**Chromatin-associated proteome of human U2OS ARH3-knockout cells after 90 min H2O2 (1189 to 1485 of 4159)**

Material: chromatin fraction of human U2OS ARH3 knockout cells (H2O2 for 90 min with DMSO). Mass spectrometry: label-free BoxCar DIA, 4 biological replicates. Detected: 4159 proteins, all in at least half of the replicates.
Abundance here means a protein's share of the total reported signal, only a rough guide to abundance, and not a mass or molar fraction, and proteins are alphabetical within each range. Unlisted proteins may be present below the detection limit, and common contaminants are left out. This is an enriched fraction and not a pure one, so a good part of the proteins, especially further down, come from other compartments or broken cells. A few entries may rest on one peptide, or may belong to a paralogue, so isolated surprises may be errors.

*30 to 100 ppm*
Medium-chain specific acyl-CoA dehydrogenase, mitochondrial (ACADM): known location: mitochondrion; Acetyl-CoA acetyltransferase, mitochondrial (ACAT1): known location: mitochondrion; ATP-citrate synthase (ACLY): known location: cytoplasm and cytosol; Actin-related protein 8 (ACTR8): known location: nucleus and chromosome; Adenylosuccinate lyase (ADSL); Adenosylhomocysteinase (AHCY): known location: cytoplasm and melanosome; A-kinase anchor protein 8-like (AKAP8L): known location: nucleus and pml body; Alpha-aminoadipic semialdehyde dehydrogenase (ALDH7A1): known location: cytoplasm and cytosol; Anaphase-promoting complex subunit 7 (ANAPC7): known location: cytoplasm and cytoskeleton; AP-1 complex subunit beta-1 (AP1B1): known location: Golgi and cytoplasmic vesicle; Adipocyte plasma membrane-associated protein (APMAP): known location: membrane; ADP-ribosylation factor 3 (ARF3/ARF1): known location: Golgi and cytoplasm; Histone chaperone ASF1A (ASF1A): known location: nucleus and chromosome; ATPase family AAA domain-containing protein 3A (ATAD3A): known location: mitochondrion; ATPase family AAA domain-containing protein 5 (ATAD5): known location: nucleus; Plasma membrane calcium-transporting ATPase 2 (ATP2B2): known location: cell membrane and synapse; V-type proton ATPase catalytic subunit A (ATP6V1A): known location: cytoplasm and cytosol; Aurora kinase A (AURKA/AURKB/AURKC): known location: cytoplasm and cytoskeleton; Branched-chain alpha-ketoacid dehydrogenase kinase (BCKDK): known location: mitochondrion; Ribosome biogenesis protein BMS1 homolog (BMS1): known location: nucleus and nucleolus; Zinc finger protein basonuclin-2 (BNC2): known location: nucleus; TATA-binding protein-associated factor 172 (BTAF1): known location: nucleus; Nuclear nucleic acid-binding protein C1D (C1D): known location: nucleus and cytoplasm.
Cullin-associated NEDD8-dissociated protein 1 (CAND1): known location: cytoplasm and nucleus; Caspase-8 (CASP8): known location: cytoplasm and nucleus; E3 ubiquitin-protein ligase Hakai (CBLL1): known location: nucleus and nucleoplasm; Cell division cycle protein 27 homolog (CDC27): known location: nucleus and cytoplasm; Parafibromin (CDC73): known location: nucleus; Cell division cycle-associated protein 2 (CDCA2): known location: nucleus; Cyclin-dependent kinase 12 (CDK12): known location: nucleus; Cyclin-dependent kinase 2 (CDK2): known location: cytoplasm and cytoskeleton; Cyclin-dependent kinase 9 (CDK9): known location: nucleus and cytoplasm; CDKN2A-interacting protein (CDKN2AIP): known location: nucleus and nucleoplasm; Centromere protein I (CENPI): known location: nucleus and chromosome; Centromere protein T (CENPT): known location: nucleus and chromosome; Clathrin interactor 1 (CLINT1): known location: cytoplasm and perinuclear region; CAP-Gly domain-containing linker protein 2 (CLIP2): known location: cytoplasm and cytoskeleton; CCHC-type zinc finger nucleic acid binding protein (CNBP): known location: nucleus and cytoplasm; Collagen alpha-1(I) chain (COL1A1): known location: secreted and extracellular space; Collagen alpha-2(IV) chain (COL4A2): known location: secreted and extracellular space; Coatomer subunit alpha (COPA): known location: cytoplasm and Golgi; Coatomer subunit beta' (COPB2): known location: cytoplasm and cytosol; Cytochrome c oxidase subunit 7A2-like, mitochondrial (COX7A2L): known location: mitochondrion; Cytochrome c oxidase subunit 7C, mitochondrial (COX7C): known location: mitochondrion; Casein kinase II subunit alpha (CSNK2A1): known location: nucleus; Cancer/testis antigen family 45 member A6 (CT45A6/CT45A5/CT45A7/…).
RNA polymerase-associated protein CTR9 homolog (CTR9): known location: nucleus; Spliceosome-associated protein CWC15 homolog (CWC15): known location: nucleus; Pre-mRNA-splicing factor CWC22 homolog (CWC22): known location: nucleus; Cytochrome c1, heme protein, mitochondrial (CYC1): known location: mitochondrion; ATP-dependent RNA helicase DDX24 (DDX24): known location: cytoplasm and nucleus; ATP-dependent RNA helicase DDX51 (DDX51): known location: nucleus and nucleolus; Pre-mRNA-splicing factor ATP-dependent RNA helicase PRP16 (DHX38): known location: nucleus; Putative ATP-dependent RNA helicase DHX57 (DHX57/DHX36); Dihydrolipoyllysine-residue acetyltransferase component of pyruvate dehydrogenase complex, mitochondrial (DLAT): known location: mitochondrion; DnaJ homolog subfamily A member 1 (DNAJA1): known location: membrane and cytoplasm; Deoxynucleotidyltransferase terminal-interacting protein 2 (DNTTIP2): known location: nucleus and nucleolus; Dedicator of cytokinesis protein 6 (DOCK6/DOCK7): known location: cytoplasm and perinuclear region; Dolichol-phosphate mannosyltransferase subunit 1 (DPM1): known location: endoplasmic reticulum; Cytoplasmic dynein 1 light intermediate chain 1 (DYNC1LI1): known location: cytoplasm and chromosome; Probable rRNA-processing protein EBP2 (EBNA1BP2): known location: nucleus and nucleolus; EH domain-containing protein 1 (EHD1): known location: recycling endosome membrane and early endosome membrane; EH domain-containing protein 4 (EHD4/EHD2): known location: early endosome membrane and recycling endosome membrane; Eukaryotic translation initiation factor 3 subunit D (EIF3D): known location: cytoplasm; Eukaryotic translation initiation factor 3 subunit F (EIF3F): known location: cytoplasm; Eukaryotic translation initiation factor 3 subunit I (EIF3I): known location: cytoplasm; Eukaryotic translation initiation factor 3 subunit J (EIF3J): known location: cytoplasm; Eukaryotic translation initiation factor 3 subunit L (EIF3L): known location: cytoplasm; Eukaryotic translation initiation factor 4E (EIF4E): known location: cytoplasm and p-body.
Eukaryotic translation initiation factor 4E type 2 (EIF4E2): known location: cytoplasm and p-body; Eukaryotic translation initiation factor 4 gamma 1 (EIF4G1): known location: cytoplasm and nucleus; Endoplasmic reticulum membrane protein complex subunit 7 (EMC7): known location: endoplasmic reticulum; Alpha-enolase (ENO1): known location: cytoplasm and cell membrane; Endoplasmic reticulum resident protein 44 (ERP44): known location: endoplasmic reticulum; Transcription factor ETV6 (ETV6): known location: nucleus; Exocyst complex component 4 (EXOC4): known location: midbody and midbody ring; Exosome complex component CSL4 (EXOSC1): known location: nucleus and nucleolus; F-box only protein 22 (FBXO22): known location: cytoplasm and nucleus; rRNA-processing protein FCF1 homolog (FCF1): known location: nucleus and nucleolus; pre-rRNA 2'-O-ribose RNA methyltransferase FTSJ3 (FTSJ3): known location: nucleus and nucleolus; UAP56-interacting factor (FYTTD1): known location: nucleus and nucleoplasm; Glucose-6-phosphate 1-dehydrogenase (G6PD): known location: cytoplasm and cytosol; Polypeptide N-acetylgalactosaminyltransferase 2 (GALNT2): known location: Golgi and secreted; Rab GDP dissociation inhibitor beta (GDI2): known location: cytoplasm and membrane; PDZ domain-containing protein GIPC1 (GIPC1): known location: cytoplasm and membrane; Golgi-associated plant pathogenesis-related protein 1 (GLIPR2): known location: Golgi; G patch domain-containing protein 8 (GPATCH8); Glypican-1 (GPC1): known location: cell membrane and endosome; Probable glutathione peroxidase 8 (GPX8): known location: membrane; Glycogen synthase kinase-3 beta (GSK3B): known location: cytoplasm and nucleus; Glutathione S-transferase P (GSTP1): known location: cytoplasm and mitochondrion; Histone H1.1 (H1-1): known location: nucleus and chromosome.
Histone H1.10 (H1-10): known location: nucleus and chromosome; Histidine--tRNA ligase, cytoplasmic (HARS1): known location: cytoplasm; Hepatoma-derived growth factor-related protein 2 (HDGFL2): known location: nucleus and cytoplasm; Huntingtin-interacting protein 1-related protein (HIP1R): known location: cytoplasm and perinuclear region; Heat shock protein 105 kDa (HSPH1): known location: cytoplasm; 17S U2 SnRNP complex component HTATSF1 (HTATSF1): known location: nucleus and chromosome; Iron-sulfur cluster assembly factor IBA57, mitochondrial (IBA57): known location: mitochondrion; Insulin-like growth factor 2 mRNA-binding protein 2 (IGF2BP2): known location: nucleus and cytoplasm; Integrator complex subunit 14 (INTS14): known location: nucleus; Integrator complex subunit 2 (INTS2): known location: nucleus and cytoplasm; Integrator complex subunit 4 (INTS4): known location: nucleus and cytoplasm; Integrator complex subunit 5 (INTS5): known location: nucleus and cytoplasm; Protein Jade-1 (JADE1): known location: nucleus and chromosome; Protein Jade-3 (JADE3); Transcription factor Jun (JUN): known location: nucleus; Lysine-specific demethylase 5B (KDM5B): known location: nucleus; Kinesin-like protein KIF18B (KIF18B): known location: nucleus and cytoplasm; GTPase KRas (KRAS): known location: cell membrane and endomembrane system; Lethal(3)malignant brain tumor-like protein 3 (L3MBTL3): known location: nucleus; Serine beta-lactamase-like protein LACTB, mitochondrial (LACTB): known location: mitochondrion; LEM domain-containing protein 2 (LEMD2): known location: nucleus and cytoplasm; DNA ligase 3 (LIG3): known location: mitochondrion and nucleus; Leucine-rich repeat and WD repeat-containing protein 1 (LRWD1): known location: nucleus and chromosome.
U6 snRNA-associated Sm-like protein LSm6 (LSM6): known location: cytoplasm and nucleus; Lipolysis-stimulated lipoprotein receptor (LSR): known location: cell membrane and cell junction; Leucine zipper protein 1 (LUZP1): known location: cytoplasm and cytoskeleton; Melanoma-associated antigen 1 (MAGEA1/MAGEA4): known location: cytoplasm and nucleus; Melanoma-associated antigen C1 (MAGEC1/MAGEA1/MAGEA4/…): known location: cytoplasm; Menin (MEN1): known location: nucleus; MAX gene-associated protein (MGA): known location: nucleus; Protein MIS12 homolog (MIS12): known location: chromosome and centromere; Mis18-binding protein 1 (MIS18BP1): known location: nucleus and chromosome; Multiple myeloma tumor-associated protein 2 (MMTAG2); Mortality factor 4-like protein 1 (MORF4L1): known location: nucleus; DNA-3-methyladenine glycosylase (MPG): known location: cytoplasm and mitochondrion; M-phase phosphoprotein 6 (MPHOSPH6): known location: nucleus and nucleolus; Large ribosomal subunit protein uL13m (MRPL13): known location: mitochondrion; Large ribosomal subunit protein uL24m (MRPL24): known location: mitochondrion; Large ribosomal subunit protein mL37 (MRPL37): known location: mitochondrion; Large ribosomal subunit protein mL39 (MRPL39): known location: mitochondrion; Large ribosomal subunit protein uL29m (MRPL47): known location: mitochondrion; Large ribosomal subunit protein mL50 (MRPL50): known location: mitochondrion; Large ribosomal subunit protein mL55 (MRPL55): known location: mitochondrion; Small ribosomal subunit protein uS10m (MRPS10): known location: mitochondrion; Small ribosomal subunit protein bS16m (MRPS16): known location: mitochondrion; Small ribosomal subunit protein mS22 (MRPS22): known location: mitochondrion.
DNA mismatch repair protein Msh3 (MSH3); DNA mismatch repair protein Msh6 (MSH6): known location: nucleus and chromosome; Monofunctional C1-tetrahydrofolate synthase, mitochondrial (MTHFD1L): known location: mitochondrion; Metaxin-2 (MTX2): known location: mitochondrion; Myosin-10 (MYH10): known location: cell projection and lamellipodium; N-alpha-acetyltransferase 40 (NAA40): known location: cytoplasm and nucleus; Asparagine--tRNA ligase, cytoplasmic (NARS1): known location: cytoplasm; Nibrin (NBN): known location: nucleus and chromosome; Condensin complex subunit 1 (NCAPD2): known location: nucleus and cytoplasm; NADH dehydrogenase [ubiquinone] 1 alpha subcomplex subunit 6 (NDUFA6): known location: mitochondrion; NADH dehydrogenase [ubiquinone] 1 subunit C2 (NDUFC2): known location: mitochondrion; NADH dehydrogenase [ubiquinone] iron-sulfur protein 2, mitochondrial (NDUFS2): known location: mitochondrion; NADH dehydrogenase [ubiquinone] iron-sulfur protein 8, mitochondrial (NDUFS8): known location: mitochondrion; Nuclear transcription factor Y subunit gamma (NFYC): known location: nucleus; MKI67 FHA domain-interacting nucleolar phosphoprotein (NIFK): known location: nucleus and nucleolus; Uncharacterized protein NKAPD1 (NKAPD1); Nucleolar protein 11 (NOL11): known location: nucleus and nucleolus; H/ACA ribonucleoprotein complex subunit 3 (NOP10): known location: nucleus and nucleolus; Nuclear receptor subfamily 2 group C member 2 (NR2C2): known location: nucleus; Histone-lysine N-methyltransferase NSD2 (NSD2): known location: nucleus and chromosome; Histone-lysine N-methyltransferase NSD3 (NSD3): known location: nucleus and chromosome; Nuclear pore complex protein Nup214 (NUP214): known location: nucleus and nuclear pore complex; Nucleoporin NUP42 (NUP42): known location: nucleus and nuclear pore complex.
2-oxoglutarate dehydrogenase complex component E1 (OGDH/OGDHL): known location: mitochondrion and nucleus; Origin recognition complex subunit 2 (ORC2): known location: nucleus; Protein kinase C and casein kinase substrate in neurons protein 2 (PACSIN2): known location: cytoplasm and cytoskeleton; Protein kinase C and casein kinase substrate in neurons protein 3 (PACSIN3): known location: cytoplasm and cell membrane; p21-activated protein kinase-interacting protein 1 (PAK1IP1): known location: nucleus and nucleolus; Alpha-parvin (PARVA): known location: cell junction and focal adhesion; Polycomb group RING finger protein 6 (PCGF6): known location: nucleus; Peptide deformylase, mitochondrial (PDF): known location: mitochondrion; PDZ and LIM domain protein 4 (PDLIM4): known location: cytoplasm and cytoskeleton; PiggyBac transposable element-derived protein 3 (PGBD3): known location: nucleus; Polyhomeotic-like protein 1 (PHC1): known location: nucleus; PHD finger protein 10 (PHF10): known location: nucleus; Histone lysine demethylase PHF8 (PHF8/KDM2A): known location: nucleus and nucleolus; PIN2/TERF1-interacting telomerase inhibitor 1 (PINX1): known location: nucleus and nucleolus; 5'-3' exonuclease PLD3 (PLD3): known location: endoplasmic reticulum and lysosome; Protein PML (PML): known location: nucleus and nucleoplasm; DNA polymerase delta catalytic subunit (POLD1): known location: nucleus; DNA polymerase delta subunit 2 (POLD2): known location: nucleus; Polymerase delta-interacting protein 3 (POLDIP3): known location: nucleus and cytoplasm; DNA-directed RNA polymerase I subunit RPA34 (POLR1G): known location: nucleus and nucleolus; DNA-directed RNA polymerase II subunit RPB11-a (POLR2J): known location: nucleus; Ribonucleases P/MRP protein subunit POP1 (POP1): known location: nucleus and nucleolus; Peptidyl-prolyl cis-trans isomerase F, mitochondrial (PPIF): known location: mitochondrion.
Peptidyl-prolyl cis-trans isomerase-like 3 (PPIL3); Periplakin (PPL): known location: cell junction and desmosome; Neurabin-2 (PPP1R9B): known location: cytoplasm and cytoskeleton; PR domain zinc finger protein 2 (PRDM2): known location: nucleus; Thioredoxin-dependent peroxide reductase, mitochondrial (PRDX3): known location: mitochondrion and cytoplasm; Endothelial protein C receptor (PROCR): known location: membrane; PC4 and SFRS1-interacting protein (PSIP1): known location: nucleus; Proteasome subunit alpha type-4 (PSMA4): known location: cytoplasm and nucleus; Proteasome subunit beta type-5 (PSMB5): known location: cytoplasm and nucleus; 26S proteasome regulatory subunit 4 (PSMC1): known location: cytoplasm and nucleus; 26S proteasome regulatory subunit 6A (PSMC3): known location: cytoplasm and nucleus; 26S proteasome regulatory subunit 6B (PSMC4): known location: cytoplasm and nucleus; 26S proteasome regulatory subunit 8 (PSMC5): known location: cytoplasm and nucleus; Tyrosine-protein phosphatase non-receptor type 1 (PTPN1): known location: endoplasmic reticulum; PWWP domain-containing protein 2A (PWWP2A): known location: nucleus; Pyrroline-5-carboxylate reductase 1, mitochondrial (PYCR1/PYCR2): known location: mitochondrion; Pyrroline-5-carboxylate reductase 2 (PYCR2): known location: cytoplasm and mitochondrion; KH domain-containing RNA-binding protein QKI (QKI): known location: nucleus and cytoplasm; Ras-related protein Rab-11A (RAB11A/RAB11B): known location: cell membrane and endosome membrane; Ras-related protein Rab-1A (RAB1A/RAB1B): known location: Golgi and endoplasmic reticulum; Ras-related protein Rab-7a (RAB7A): known location: cytoplasmic vesicle and phagosome membrane; RNA binding protein fox-1 homolog 2 (RBFOX2): known location: nucleus and cytoplasm; RNA-binding protein 28 (RBM28): known location: nucleus and nucleolus.
RNA-binding protein 34 (RBM34): known location: nucleus and nucleolus; RNA-binding protein 41 (RBM41); RNA-binding protein 7 (RBM7): known location: nucleus and nucleoplasm; RNA-binding motif, single-stranded-interacting protein 1 (RBMS1): known location: nucleus; Recombining binding protein suppressor of hairless (RBPJ): known location: nucleus and cytoplasm; REST corepressor 1 (RCOR1): known location: nucleus; Rho-related GTP-binding protein RhoG (RHOG): known location: cell membrane; Ribosomal oxygenase 1 (RIOX1): known location: nucleus and nucleolus; Ribosome production factor 2 homolog (RPF2): known location: nucleus and nucleolus; Large ribosomal subunit protein eL21 (RPL21): known location: cytoplasm and cytosol; Large ribosomal subunit protein uL23 (RPL23A): known location: cytoplasm and nucleus; Large ribosomal subunit protein eL27 (RPL27): known location: cytoplasm and cytosol; Ribosomal protein uL30-like (RPL7L1); Dolichyl-diphosphooligosaccharide--protein glycosyltransferase subunit 2 (RPN2): known location: endoplasmic reticulum; Small ribosomal subunit protein eS17 (RPS17): known location: cytoplasm and nucleus; Small ribosomal subunit protein eS27 (RPS27/RPS27L): known location: cytoplasm and nucleus; Ribosome-binding protein 1 (RRBP1): known location: endoplasmic reticulum; Ribosomal RNA processing protein 1 homolog A (RRP1): known location: nucleus and nucleolus; Ribosomal RNA processing protein 1 homolog B (RRP1B): known location: nucleus and nucleolus; Serine/Arginine-related protein 53 (RSRC1): known location: nucleus and cytoplasm; Runt-related transcription factor 1 (RUNX1): known location: nucleus; Small COPII coat GTPase SAR1A (SAR1A): known location: endoplasmic reticulum and Golgi; SAP domain-containing ribonucleoprotein (SARNP): known location: nucleus.
Serine--tRNA ligase, cytoplasmic (SARS1): known location: cytoplasm and nucleus; SR-related and CTD-associated factor 8 (SCAF8): known location: nucleus; Signal peptidase complex catalytic subunit SEC11A (SEC11A): known location: endoplasmic reticulum; Protein transport protein Sec61 subunit beta (SEC61B): known location: endoplasmic reticulum; SH3 domain-binding glutamic acid-rich-like protein 3 (SH3BGRL3): known location: cytoplasm and cytosol; Tricarboxylate transport protein, mitochondrial (SLC25A1): known location: mitochondrion; Solute carrier family 2, facilitated glucose transporter member 1 (SLC2A1): known location: cell membrane and melanosome; Structural maintenance of chromosomes protein 6 (SMC6): known location: nucleus and chromosome; Synaptosomal-associated protein 23 (SNAP23): known location: cell membrane and synapse; U1 small nuclear ribonucleoprotein A (SNRPA): known location: nucleus; U1 small nuclear ribonucleoprotein C (SNRPC): known location: nucleus; Small nuclear ribonucleoprotein Sm D2 (SNRPD2): known location: cytoplasm and cytosol; Small nuclear ribonucleoprotein Sm D3 (SNRPD3): known location: cytoplasm and cytosol; Sorting nexin-9 (SNX9): known location: cytoplasmic vesicle membrane and cell membrane; Nuclear autoantigen Sp-100 (SP100/SP140L): known location: nucleus and pml body; Signal peptidase complex subunit 3 (SPCS3): known location: endoplasmic reticulum; Spindlin-4 (SPIN4): known location: cytoplasm and nucleus; Signal recognition particle subunit SRP68 (SRP68): known location: cytoplasm and nucleus; SRSF protein kinase 1 (SRPK1): known location: cytoplasm and nucleus; E3 ubiquitin-protein ligase CHIP (STUB1): known location: cytoplasm and nucleus; ATP-dependent RNA helicase SUPV3L1, mitochondrial (SUPV3L1): known location: nucleus and mitochondrion; Surfeit locus protein 4 (SURF4): known location: endoplasmic reticulum and Golgi; Surfeit locus protein 6 (SURF6): known location: nucleus and nucleoplasm.
Protein TASOR 2 (TASOR2); F-box-like/WD repeat-containing protein TBL1X (TBL1X/TBL1XR1): known location: nucleus; Transcription factor E3 (TFE3): known location: cytoplasm and cytosol; Transferrin receptor protein 1 (TFRC): known location: cell membrane and melanosome; THO complex subunit 3 (THOC3): known location: nucleus; Mitochondrial import inner membrane translocase subunit TIM44 (TIMM44): known location: mitochondrion; Transmembrane protein 33 (TMEM33): known location: endoplasmic reticulum and melanosome; Tropomodulin-3 (TMOD3): known location: cytoplasm and cytoskeleton; Transportin-1 (TNPO1): known location: cytoplasm and nucleus; Toll-interacting protein (TOLLIP): known location: cytoplasm and endosome; Mitochondrial import receptor subunit TOM22 homolog (TOMM22): known location: mitochondrion; Mitochondrial import receptor subunit TOM40 homolog (TOMM40): known location: mitochondrion; Tripeptidyl-peptidase 2 (TPP2): known location: cytoplasm and nucleus; tRNA methyltransferase 10 homolog C (TRMT10C): known location: mitochondrion; Tubulin beta-6 chain (TUBB6): known location: cytoplasm and cytoskeleton; Twinfilin-2 (TWF2): known location: cytoplasm and cytoskeleton; Thioredoxin-like protein 4A (TXNL4A): known location: nucleus; Ubiquitin-like modifier-activating enzyme 1 (UBA1): known location: cytoplasm and mitochondrion; Ubinuclein-2 (UBN2); Regulator of nonsense transcripts 1 (UPF1): known location: cytoplasm and p-body; Ubiquinol-cytochrome c reductase complex assembly factor 2 (UQCC2): known location: mitochondrion; Ubiquitin carboxyl-terminal hydrolase 42 (USP42); U3 small nucleolar RNA-associated protein 18 homolog (UTP18): known location: nucleus and nucleolus.
Valine--tRNA ligase (VARS1); Non-selective voltage-gated ion channel VDAC3 (VDAC3): known location: mitochondrion and membrane; Vacuolar protein sorting-associated protein 72 homolog (VPS72): known location: nucleus; WD repeat-containing protein 48 (WDR48): known location: nucleus and cytoplasm; WD repeat-containing protein 5 (WDR5): known location: nucleus; Pre-mRNA-splicing regulator WTAP (WTAP): known location: nucleus and nucleoplasm; DNA repair protein XRCC1 (XRCC1): known location: nucleus and chromosome; Y-box-binding protein 3 (YBX3/YBX1/YBX2): known location: cytoplasm and nucleus; YEATS domain-containing protein 4 (YEATS4): known location: nucleus; Synaptobrevin homolog YKT6 (YKT6): known location: cytoplasm and cytosol; YTH domain-containing family protein 3 (YTHDF3/YTHDF1/YTHDF2): known location: cytoplasm and cytosol; 14-3-3 protein eta (YWHAH); Zinc finger and BTB domain-containing protein 10 (ZBTB10): known location: nucleus; Zinc finger CCHC domain-containing protein 10 (ZCCHC10); Zinc finger CCHC domain-containing protein 9 (ZCCHC9): known location: nucleus and nucleolus; E3 ubiquitin-protein ligase ZFP91 (ZFP91): known location: nucleus; Zinc finger MYM-type protein 2 (ZMYM2): known location: nucleus; Zinc finger protein 346 (ZNF346): known location: nucleus and nucleolus; Zinc finger protein 384 (ZNF384): known location: nucleus; Zinc finger protein 865 (ZNF865): known location: nucleus; Zyxin (ZYX): known location: cytoplasm and cytoskeleton.